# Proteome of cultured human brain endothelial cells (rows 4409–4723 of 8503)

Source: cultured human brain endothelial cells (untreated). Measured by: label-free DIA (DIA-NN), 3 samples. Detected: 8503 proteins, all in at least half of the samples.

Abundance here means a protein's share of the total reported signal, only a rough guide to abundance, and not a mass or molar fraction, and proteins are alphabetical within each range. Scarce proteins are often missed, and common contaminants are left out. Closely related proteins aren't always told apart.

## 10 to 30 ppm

| gene | accession | protein |
| --- | --- | --- |
| ABI2 | Q9NYB9 | Abl interactor 2 |
| ACOT8 | O14734 | Acyl-coenzyme A thioesterase 8 |
| ACSF2 | Q96CM8 | Medium-chain acyl-CoA ligase ACSF2, mitochondrial |
| ACSF3 | Q4G176 | Malonate--CoA ligase ACSF3, mitochondrial |
| ADAMTSL1 | Q8N6G6 | ADAMTS-like protein 1 |
| AKAP13 | Q12802 | A-kinase anchor protein 13 |
| AKAP17A | Q02040 | A-kinase anchor protein 17A |
| ALG11 | Q2TAA5 | GDP-Man:Man(3)GlcNAc(2)-PP-Dol alpha-1,2-mannosyltransferase |
| ALG6 | Q9Y672 | Dolichyl pyrophosphate Man9GlcNAc2 alpha-1,3-glucosyltransferase |
| ALG8 | Q9BVK2 | Dolichyl pyrophosphate Glc1Man9GlcNAc2 alpha-1,3-glucosyltransferase |
| ALG9 | Q9H6U8 | Alpha-1,2-mannosyltransferase ALG9 |
| ALKBH5 | Q6P6C2 | RNA demethylase ALKBH5 |
| ANAPC1 | Q9H1A4 | Anaphase-promoting complex subunit 1 |
| ANAPC5 | Q9UJX4 | Anaphase-promoting complex subunit 5 |
| APOL2 | Q9BQE5 | Apolipoprotein L2 |
| ASAH1 | Q13510 | Acid ceramidase |
| ASCC1 | Q8N9N2 | Activating signal cointegrator 1 complex subunit 1 |
| ASF1A | Q9Y294 | Histone chaperone ASF1A |
| ATE1 | O95260 | Arginyl-tRNA--protein transferase 1 |
| ATG101 | Q9BSB4 | Autophagy-related protein 101 |
| ATG13 | O75143 | Autophagy-related protein 13 |
| ATP8B1 | O43520 | Phospholipid-transporting ATPase IC |
| ATP9A | O75110 | Probable phospholipid-transporting ATPase IIA |
| ATPAF2 | Q8N5M1 | ATP synthase mitochondrial F1 complex assembly factor 2 |
| ATRN | O75882 | Attractin |
| AXL | P30530 | Tyrosine-protein kinase receptor UFO |
| B3GNT2 | Q9NY97 | N-acetyllactosaminide beta-1,3-N-acetylglucosaminyltransferase 2 |
| B4GAT1 | O43505 | Beta-1,4-glucuronyltransferase 1 |
| BAD | Q92934 | Bcl2-associated agonist of cell death |
| BAG4 | O95429 | BAG family molecular chaperone regulator 4 |
| BLOC1S1 | P78537 | Biogenesis of lysosome-related organelles complex 1 subunit 1 |
| BORCS6 | Q96GS4 | BLOC-1-related complex subunit 6 |
| BTAF1 | O14981 | TATA-binding protein-associated factor 172 |
| BUD13 | Q9BRD0 | BUD13 homolog |
| C17orf75 | Q9HAS0 | Protein Njmu-R1 |
| C19orf25 | Q9UFG5 | UPF0449 protein C19orf25 |
| C1GALT1 | Q9NS00 | Glycoprotein-N-acetylgalactosamine 3-beta-galactosyltransferase 1 |
| C6orf120 | Q7Z4R8 | UPF0669 protein C6orf120 |
| CALHM5 | Q8N5C1 | Calcium homeostasis modulator protein 5 |
| CAMK2B/CAMK2G | Q13554 | Calcium/calmodulin-dependent protein kinase type II subunit beta |
| CAMKK2 | Q96RR4 | Calcium/calmodulin-dependent protein kinase kinase 2 |
| CAMLG | P49069 | Guided entry of tail-anchored proteins factor CAMLG |
| CAND2 | O75155 | Cullin-associated NEDD8-dissociated protein 2 |
| CASK | O14936 | Peripheral plasma membrane protein CASK |
| CASP1 | P29466 | Caspase-1 |
| CCDC137 | Q6PK04 | Coiled-coil domain-containing protein 137 |
| CCDC90B | Q9GZT6 | Coiled-coil domain-containing protein 90B, mitochondrial |
| CD320 | Q9NPF0 | CD320 antigen |
| CD34 | P28906 | Hematopoietic progenitor cell antigen CD34 |
| CEP112 | Q8N8E3 | Centrosomal protein of 112 kDa |
| CHD1 | O14646 | Chromodomain-helicase-DNA-binding protein 1 |
| CHKB | Q9Y259 | Choline/ethanolamine kinase |
| CHMP7 | Q8WUX9 | Charged multivesicular body protein 7 |
| CLP1 | Q92989 | Polyribonucleotide 5'-hydroxyl-kinase Clp1 |
| CMTR1 | Q8N1G2 | Cap-specific mRNA (nucleoside-2'-O-)-methyltransferase 1 |
| COG5 | Q9UP83 | Conserved oligomeric Golgi complex subunit 5 |
| COIL | P38432 | Coilin |
| COL5A2 | P05997 | Collagen alpha-2(V) chain |
| COLEC12 | Q5KU26 | Collectin-12 |
| CORO2B | Q9UQ03 | Coronin-2B |
| CRTC1 | Q6UUV9 | CREB-regulated transcription coactivator 1 |
| CWC15 | Q9P013 | Spliceosome-associated protein CWC15 homolog |
| CXADR | P78310 | Coxsackievirus and adenovirus receptor |
| CXorf38 | Q8TB03 | Uncharacterized protein CXorf38 |
| DBR1 | Q9UK59 | Lariat debranching enzyme |
| DCAF16 | Q9NXF7 | DDB1- and CUL4-associated factor 16 |
| DCBLD1 | Q8N8Z6 | Discoidin, CUB and LCCL domain-containing protein 1 |
| DDX28 | Q9NUL7 | Probable ATP-dependent RNA helicase DDX28 |
| DDX31 | Q9H8H2 | ATP-dependent DNA helicase DDX31 |
| DDX41 | Q9UJV9 | Probable ATP-dependent RNA helicase DDX41 |
| DHRS4L2/DHRS4 | Q6PKH6 | Dehydrogenase/reductase SDR family member 4-like 2 |
| DHX40 | Q8IX18 | Probable ATP-dependent RNA helicase DHX40 |
| DNAJB12 | Q9NXW2 | DnaJ homolog subfamily B member 12 |
| DNAJC17 | Q9NVM6 | DnaJ homolog subfamily C member 17 |
| DNAJC21 | Q5F1R6 | DnaJ homolog subfamily C member 21 |
| DOCK5 | Q9H7D0 | Dedicator of cytokinesis protein 5 |
| DPH5 | Q9H2P9 | Diphthine methyl ester synthase |
| DYRK1A | Q13627 | Dual specificity tyrosine-phosphorylation-regulated kinase 1A |
| ECSCR | Q19T08 | Endothelial cell-specific chemotaxis regulator |
| EDEM3 | Q9BZQ6 | ER degradation-enhancing alpha-mannosidase-like protein 3 |
| EHMT1 | Q9H9B1 | Histone-lysine N-methyltransferase EHMT1 |
| EIPR1 | Q53HC9 | EARP and GARP complex-interacting protein 1 |
| EPS8 | Q12929 | Epidermal growth factor receptor kinase substrate 8 |
| ETFDH | Q16134 | Electron transfer flavoprotein-ubiquinone oxidoreductase, mitochondrial |
| EXT2 | Q93063 | Exostosin-2 |
| EXTL2 | Q9UBQ6 | Exostosin-like 2 |
| FAM124B | Q9H5Z6 | Protein FAM124B |
| FAM91A1 | Q658Y4 | Protein FAM91A1 |
| FARS2 | O95363 | Phenylalanine--tRNA ligase, mitochondrial |
| FASTKD5 | Q7L8L6 | FAST kinase domain-containing protein 5, mitochondrial |
| FBXL8 | Q96CD0 | F-box/LRR-repeat protein 8 |
| FBXO30 | Q8TB52 | F-box only protein 30 |
| FITM2 | Q8N6M3 | Acyl-coenzyme A diphosphatase FITM2 |
| FNBP1 | Q96RU3 | Formin-binding protein 1 |
| FOXRED1 | Q96CU9 | FAD-dependent oxidoreductase domain-containing protein 1 |
| FRMD5 | Q7Z6J6 | FERM domain-containing protein 5 |
| FSD1 | Q9BTV5 | Fibronectin type III and SPRY domain-containing protein 1 |
| FYN | P06241 | Tyrosine-protein kinase Fyn |
| GATB | O75879 | Glutamyl-tRNA(Gln) amidotransferase subunit B, mitochondrial |
| GGNBP2 | Q9H3C7 | Gametogenetin-binding protein 2 |
| GGPS1 | O95749 | Geranylgeranyl pyrophosphate synthase |
| GNG10 | P50151 | Guanine nucleotide-binding protein G(I)/G(S)/G(O) subunit gamma-10 |
| GOLGA5 | Q8TBA6 | Golgin subfamily A member 5 |
| GPALPP1 | Q8IXQ4 | GPALPP motifs-containing protein 1 |
| GRK5 | P34947 | G protein-coupled receptor kinase 5 |
| GSKIP | Q9P0R6 | GSK3B-interacting protein |
| GTF3C2 | Q8WUA4 | General transcription factor 3C polypeptide 2 |
| GTF3C3 | Q9Y5Q9 | General transcription factor 3C polypeptide 3 |
| GXYLT1 | Q4G148 | Glucoside xylosyltransferase 1 |
| HAPLN3 | Q96S86 | Hyaluronan and proteoglycan link protein 3 |
| HECW2 | Q9P2P5 | E3 ubiquitin-protein ligase HECW2 |
| HID1 | Q8IV36 | Protein HID1 |
| HLA-B | P01889 | HLA class I histocompatibility antigen, B alpha chain |
| HLA-E | P13747 | HLA class I histocompatibility antigen, alpha chain E |
| HMG20A | Q9NP66 | High mobility group protein 20A |
| HMGN1 | P05114 | Non-histone chromosomal protein HMG-14 |
| HPS6 | Q86YV9 | BLOC-2 complex member HPS6 |
| HTATSF1 | O43719 | 17S U2 SnRNP complex component HTATSF1 |
| IFIT5 | Q13325 | Interferon-induced protein with tetratricopeptide repeats 5 |
| IGF2 | P01344 | Insulin-like growth factor 2 |
| IGFBP2 | P18065 | Insulin-like growth factor-binding protein 2 |
| IRAK4 | Q9NWZ3 | Interleukin-1 receptor-associated kinase 4 |
| ISY1 | Q9ULR0 | Pre-mRNA-splicing factor ISY1 homolog |
| ITCH | Q96J02 | E3 ubiquitin-protein ligase Itchy homolog |
| IVNS1ABP | Q9Y6Y0 | Influenza virus NS1A-binding protein |
| JUN | P05412 | Transcription factor Jun |
| KCTD10 | Q9H3F6 | BTB/POZ domain-containing adapter for CUL3-mediated RhoA degradation protein 3 |
| KCTD16 | Q68DU8 | BTB/POZ domain-containing protein KCTD16 |
| KDM2A | Q9Y2K7 | Lysine-specific demethylase 2A |
| KIRREL1 | Q96J84 | Kin of IRRE-like protein 1 |
| KLC4 | Q9NSK0 | Kinesin light chain 4 |
| LACTB2 | Q53H82 | Endoribonuclease LACTB2 |
| LDAF1 | Q96B96 | Lipid droplet assembly factor 1 |
| LEO1 | Q8WVC0 | RNA polymerase-associated protein LEO1 |
| LIMCH1 | Q9UPQ0 | LIM and calponin homology domains-containing protein 1 |
| LIMD1 | Q9UGP4 | LIM domain-containing protein 1 |
| LMO7 | Q8WWI1 | LIM domain only protein 7 |
| LPCAT4 | Q643R3 | Lysophospholipid acyltransferase LPCAT4 |
| LRP10 | Q7Z4F1 | Low-density lipoprotein receptor-related protein 10 |
| LRRC8D | Q7L1W4 | Volume-regulated anion channel subunit LRRC8D |
| LRWD1 | Q9UFC0 | Leucine-rich repeat and WD repeat-containing protein 1 |
| LTV1 | Q96GA3 | Protein LTV1 homolog |
| LYRM7 | Q5U5X0 | Complex III assembly factor LYRM7 |
| MAGI1 | Q96QZ7 | Membrane-associated guanylate kinase, WW and PDZ domain-containing protein 1 |
| MAN1A1 | P33908 | Mannosyl-oligosaccharide 1,2-alpha-mannosidase IA |
| MAN2A2 | P49641 | Alpha-mannosidase 2x |
| MAOB | P27338 | Amine oxidase [flavin-containing] B |
| MAPRE3 | Q9UPY8 | Microtubule-associated protein RP/EB family member 3 |
| MAX | P61244 | Protein max |
| MCC | P23508 | Colorectal mutant cancer protein |
| MED1 | Q15648 | Mediator of RNA polymerase II transcription subunit 1 |
| MED24 | O75448 | Mediator of RNA polymerase II transcription subunit 24 |
| MED29 | Q9NX70 | Mediator of RNA polymerase II transcription subunit 29 |
| MED30 | Q96HR3 | Mediator of RNA polymerase II transcription subunit 30 |
| METTL16 | Q86W50 | RNA N(6)-adenosine-methyltransferase METTL16 |
| METTL3 | Q86U44 | N(6)-adenosine-methyltransferase catalytic subunit METTL3 |
| METTL9 | Q9H1A3 | Protein-L-histidine N-pros-methyltransferase |
| Mgu | P10746 | Uroporphyrinogen-III synthase |
| MIA2 | Q96PC5 | Melanoma inhibitory activity protein 2 |
| MICU1 | Q9BPX6 | Calcium uptake protein 1, mitochondrial |
| MLIP | Q5VWP3 | Muscular LMNA-interacting protein |
| MME | P08473 | Neprilysin |
| MORC2 | Q9Y6X9 | ATPase MORC2 |
| MORF4L1 | Q9UBU8 | Mortality factor 4-like protein 1 |
| MPHOSPH6 | Q99547 | M-phase phosphoprotein 6 |
| MRPL48 | Q96GC5 | Large ribosomal subunit protein mL48 |
| MRPS21 | P82921 | Small ribosomal subunit protein bS21m |
| MSRA | Q9UJ68 | Mitochondrial peptide methionine sulfoxide reductase |
| MYL6B | P14649 | Myosin light chain 6B |
| MYO10 | Q9HD67 | Unconventional myosin-X |
| NAA30 | Q147X3 | N-alpha-acetyltransferase 30 |
| NBEAL2 | Q6ZNJ1 | Neurobeachin-like protein 2 |
| NCOA1 | Q15788 | Nuclear receptor coactivator 1 |
| NCOA7 | Q8NI08 | Nuclear receptor coactivator 7 |
| NCS1 | P62166 | Neuronal calcium sensor 1 |
| NDE1 | Q9NXR1 | Nuclear distribution protein nudE homolog 1 |
| NFKB2 | Q00653 | Nuclear factor NF-kappa-B p100 subunit |
| NFKBIA | P25963 | NF-kappa-B inhibitor alpha |
| NGDN | Q8NEJ9 | Neuroguidin |
| NGLY1 | Q96IV0 | Peptide-N(4)-(N-acetyl-beta-glucosaminyl)asparagine amidase |
| NMRK1 | Q9NWW6 | Nicotinamide riboside kinase 1 |
| NRBP2 | Q9NSY0 | Nuclear receptor-binding protein 2 |
| NSUN4 | Q96CB9 | 5-cytosine rRNA methyltransferase NSUN4 |
| NT5C | Q8TCD5 | 5'(3')-deoxyribonucleotidase, cytosolic type |
| NUMBL | Q9Y6R0 | Numb-like protein |
| OCRL | Q01968 | Inositol polyphosphate 5-phosphatase OCRL |
| OGFOD1 | Q8N543 | Prolyl 3-hydroxylase OGFOD1 |
| OS9 | Q13438 | Protein OS-9 |
| PACS2 | Q86VP3 | Phosphofurin acidic cluster sorting protein 2 |
| PBRM1 | Q86U86 | Protein polybromo-1 |
| PCBD2 | Q9H0N5 | Pterin-4-alpha-carbinolamine dehydratase 2 |
| PDLIM2 | Q96JY6 | PDZ and LIM domain protein 2 |
| PEX13 | Q92968 | Peroxisomal membrane protein PEX13 |
| PEX5 | P50542 | Peroxisomal targeting signal 1 receptor |
| PFKFB3 | Q16875 | 6-phosphofructo-2-kinase/fructose-2,6-bisphosphatase 3 |
| PHKB | Q93100 | Phosphorylase b kinase regulatory subunit beta |
| PIGG | Q5H8A4 | GPI ethanolamine phosphate transferase 2, catalytic subunit |
| PIP4K2B | P78356 | Phosphatidylinositol 5-phosphate 4-kinase type-2 beta |
| PIP5K1C | O60331 | Phosphatidylinositol 4-phosphate 5-kinase type-1 gamma |
| PITPNC1 | Q9UKF7 | Cytoplasmic phosphatidylinositol transfer protein 1 |
| PLEKHG1 | Q9ULL1 | Pleckstrin homology domain-containing family G member 1 |
| PNPLA2 | Q96AD5 | Patatin-like phospholipase domain-containing protein 2 |
| POLA2 | Q14181 | DNA polymerase alpha subunit B |
| POLR1B | Q9H9Y6 | DNA-directed RNA polymerase I subunit RPA2 |
| POLR2J | P52435 | DNA-directed RNA polymerase II subunit RPB11-a |
| POLR3A | O14802 | DNA-directed RNA polymerase III subunit RPC1 |
| POP7 | O75817 | Ribonuclease P protein subunit p20 |
| PPFIA1 | Q13136 | Liprin-alpha-1 |
| PPP1R21 | Q6ZMI0 | Protein phosphatase 1 regulatory subunit 21 |
| PPP6R1 | Q9UPN7 | Serine/threonine-protein phosphatase 6 regulatory subunit 1 |
| PRKAB1 | Q9Y478 | 5'-AMP-activated protein kinase subunit beta-1 |
| PRORP | O15091 | Mitochondrial ribonuclease P catalytic subunit |
| PSMG3 | Q9BT73 | Proteasome assembly chaperone 3 |
| PTP4A1 | Q93096 | Protein tyrosine phosphatase type IVA 1 |
| PTPRA | P18433 | Receptor-type tyrosine-protein phosphatase alpha |
| PYGM | P11217 | Glycogen phosphorylase, muscle form |
| R3HCC1 | Q9Y3T6 | R3H and coiled-coil domain-containing protein 1 |
| RAB3A | P20336 | Ras-related protein Rab-3A |
| RABEPK | Q7Z6M1 | Rab9 effector protein with kelch motifs |
| RAP2C | Q9Y3L5 | Ras-related protein Rap-2c |
| RBBP6 | Q7Z6E9 | E3 ubiquitin-protein ligase RBBP6 |
| RBM19 | Q9Y4C8 | Probable RNA-binding protein 19 |
| RBM33 | Q96EV2 | RNA-binding protein 33 |
| RBPMS | Q93062 | RNA-binding protein with multiple splicing |
| RCOR3 | Q9P2K3 | REST corepressor 3 |
| RELL1 | Q8IUW5 | RELT-like protein 1 |
| RMC1 | Q96DM3 | Regulator of MON1-CCZ1 complex |
| RNF114 | Q9Y508 | E3 ubiquitin-protein ligase RNF114 |
| RNF185 | Q96GF1 | E3 ubiquitin-protein ligase RNF185 |
| ROBO1 | Q9Y6N7 | Roundabout homolog 1 |
| RPS19BP1 | Q86WX3 | Active regulator of SIRT1 |
| RRP7A | Q9Y3A4 | Ribosomal RNA-processing protein 7 homolog A |
| RSF1 | Q96T23 | Remodeling and spacing factor 1 |
| RSL24D1 | Q9UHA3 | Probable ribosome biogenesis protein RLP24 |
| SACS | Q9NZJ4 | Sacsin |
| SBNO1 | A3KN83 | Protein strawberry notch homolog 1 |
| SCAF1 | Q9H7N4 | Splicing factor, arginine/serine-rich 19 |
| SDHAF2 | Q9NX18 | Succinate dehydrogenase assembly factor 2, mitochondrial |
| SEC22A | Q96IW7 | Vesicle-trafficking protein SEC22a |
| SELENOK | Q9Y6D0 | Selenoprotein K |
| SLC35E1 | Q96K37 | Solute carrier family 35 member E1 |
| SLC38A7 | Q9NVC3 | Sodium-coupled neutral amino acid transporter 7 |
| SLC39A10 | Q9ULF5 | Zinc transporter ZIP10 |
| SLC66A3 | Q8N755 | Solute carrier family 66 member 3 |
| SLC7A5 | Q01650 | Large neutral amino acids transporter small subunit 1 |
| SMAD2 | Q15796 | Mothers against decapentaplegic homolog 2 |
| SMARCA2 | P51531 | SWI/SNF-related matrix-associated actin-dependent regulator of chromatin subfamily A member 2 |
| SMARCAD1 | Q9H4L7 | SWI/SNF-related matrix-associated actin-dependent regulator of chromatin subfamily A containing DEAD/H box 1 |
| SMIM12 | Q96EX1 | Small integral membrane protein 12 |
| SNX8 | Q9Y5X2 | Sorting nexin-8 |
| SPC24 | Q8NBT2 | Kinetochore protein Spc24 |
| SPC25 | Q9HBM1 | Kinetochore protein Spc25 |
| SPOUT1 | Q5T280 | 28S rRNA (uridine-N(3))-methyltransferase |
| SPRYD4 | Q8WW59 | SPRY domain-containing protein 4 |
| SPTY2D1 | Q68D10 | Protein SPT2 homolog |
| SRFBP1 | Q8NEF9 | Serum response factor-binding protein 1 |
| SRR | Q9GZT4 | Serine racemase |
| STARD13 | Q9Y3M8 | StAR-related lipid transfer protein 13 |
| STON1 | Q9Y6Q2 | Stonin-1 |
| SUGP2 | Q8IX01 | SURP and G-patch domain-containing protein 2 |
| SUSD5 | O60279 | Sushi domain-containing protein 5 |
| SYNRG | Q9UMZ2 | Synergin gamma |
| TACC2 | O95359 | Transforming acidic coiled-coil-containing protein 2 |
| TAGLN | Q01995 | Transgelin |
| TAOK2 | Q9UL54 | Serine/threonine-protein kinase TAO2 |
| TBC1D17 | Q9HA65 | TBC1 domain family member 17 |
| TBL1X/TBL1Y/TBL1XR1 | O60907 | F-box-like/WD repeat-containing protein TBL1X |
| TCP11L1 | Q9NUJ3 | T-complex protein 11-like protein 1 |
| THOC7 | Q6I9Y2 | THO complex subunit 7 |
| TJAP1 | Q5JTD0 | Tight junction-associated protein 1 |
| TK2 | O00142 | Thymidine kinase 2, mitochondrial |
| TLCD3A | Q8TBR7 | TLC domain-containing protein 3A |
| TLE1 | Q04724 | Transducin-like enhancer protein 1 |
| TLE3 | Q04726 | Transducin-like enhancer protein 3 |
| TMEM102 | Q8N9M5 | Transmembrane protein 102 |
| TMEM104 | Q8NE00 | Transmembrane protein 104 |
| TMEM161A | Q9NX61 | Transmembrane protein 161A |
| TMEM222 | Q9H0R3 | Transmembrane protein 222 |
| TMUB1 | Q9BVT8 | Transmembrane and ubiquitin-like domain-containing protein 1 |
| TNFAIP8L1 | Q8WVP5 | Tumor necrosis factor alpha-induced protein 8-like protein 1 |
| TNFAIP8L3 | Q5GJ75 | Tumor necrosis factor alpha-induced protein 8-like protein 3 |
| TNFRSF10C | O14798 | Tumor necrosis factor receptor superfamily member 10C |
| TOMM20 | Q15388 | Mitochondrial import receptor subunit TOM20 homolog |
| TOR2A | Q5JU69 | Torsin-2A |
| TP53BP2 | Q13625 | Apoptosis-stimulating of p53 protein 2 |
| TRAPPC13 | A5PLN9 | Trafficking protein particle complex subunit 13 |
| TRIO | O75962 | Triple functional domain protein |
| TRUB1 | Q8WWH5 | Pseudouridylate synthase TRUB1 |
| TSC22D1 | Q15714 | TSC22 domain family protein 1 |
| TSPAN3 | O60637 | Tetraspanin-3 |
| TSPAN6 | O43657 | Tetraspanin-6 |
| TTC9C | Q8N5M4 | Tetratricopeptide repeat protein 9C |
| TUBGCP3 | Q96CW5 | Gamma-tubulin complex component 3 |
| TVP23B | Q9NYZ1 | Golgi apparatus membrane protein TVP23 homolog B |
| TXNDC15 | Q96J42 | Thioredoxin domain-containing protein 15 |
| UBA7 | P41226 | Ubiquitin-like modifier-activating enzyme 7 |
| UBR7 | Q8N806 | Putative E3 ubiquitin-protein ligase UBR7 |
| ULK3 | Q6PHR2 | Serine/threonine-protein kinase ULK3 |
| UPP1 | Q16831 | Uridine phosphorylase 1 |
| UQCC2 | Q9BRT2 | Ubiquinol-cytochrome c reductase complex assembly factor 2 |
| USP19 | O94966 | Ubiquitin carboxyl-terminal hydrolase 19 |
| USP32 | Q8NFA0 | Ubiquitin carboxyl-terminal hydrolase 32 |
| UTP3 | Q9NQZ2 | Something about silencing protein 10 |
| VIRMA | Q69YN4 | Protein virilizer homolog |
| WDR11 | Q9BZH6 | WD repeat-containing protein 11 |
| WDR46 | O15213 | WD repeat-containing protein 46 |
| YTHDC2 | Q9H6S0 | 3'-5' RNA helicase YTHDC2 |
| ZC3H11A | O75152 | Zinc finger CCCH domain-containing protein 11A |
| ZC3H18 | Q86VM9 | Zinc finger CCCH domain-containing protein 18 |
| ZC3H4 | Q9UPT8 | Zinc finger CCCH domain-containing protein 4 |
| ZC3H7A | Q8IWR0 | Zinc finger CCCH domain-containing protein 7A |
| ZCCHC3 | Q9NUD5 | Zinc finger CCHC domain-containing protein 3 |
| ZMAT2 | Q96NC0 | Zinc finger matrin-type protein 2 |
| ZMYM4 | Q5VZL5 | Zinc finger MYM-type protein 4 |
| ZNHIT2 | Q9UHR6 | Zinc finger HIT domain-containing protein 2 |